Fyb1, FYN-binding protein 1 in Rattus norvegicus [D3ZIE4]

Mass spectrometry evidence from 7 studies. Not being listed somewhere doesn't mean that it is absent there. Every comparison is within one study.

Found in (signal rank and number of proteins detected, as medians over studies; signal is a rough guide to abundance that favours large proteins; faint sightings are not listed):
blood	rank 710 of 1400 (1 study)
thymus	rank 1200 of 3800 (1 study)
INS-1E cells	rank 3800 of 10000 (1 study)
right atrium	rank 3500 of 5700 (1 study)
left atrium	rank 3500 of 5600 (1 study)
neurointermediate lobe of pituitary	rank 4000 of 7000 (1 study)
right ventricle	rank 3600 of 5300 (1 study)
cultured neuronal cells	rank 4200 of 6300 (1 study)

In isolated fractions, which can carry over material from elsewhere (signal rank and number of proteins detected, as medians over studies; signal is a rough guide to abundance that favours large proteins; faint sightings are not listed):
INS-1E cells, cytoplasm	rank 1400 of 6800 (1 study)

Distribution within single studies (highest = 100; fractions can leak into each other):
fractions of INS-1E cells: cytoplasm 100, whole 21, membranes 6, nucleus 2

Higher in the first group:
hippocampus of young (1.5-month-old) male rats; NHE6 knockout vs wild type: 1.6x (n=7)
hippocampus of 8.5-month-old male rats; NHE6 knockout vs wild type: 1.5x (n=7)

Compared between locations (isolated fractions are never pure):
Rattus norvegicus INS-1E cells; cytoplasm vs total lysate: 3.6x higher (n=3)
Rattus norvegicus INS-1E cells; membrane fraction vs total lysate: 3.7x lower (n=3)
Rattus norvegicus INS-1E cells; nucleus vs total lysate: 9.7x lower (n=3)
heart tissue of rats; left atrium vs left ventricle: 4.9x higher (n=3)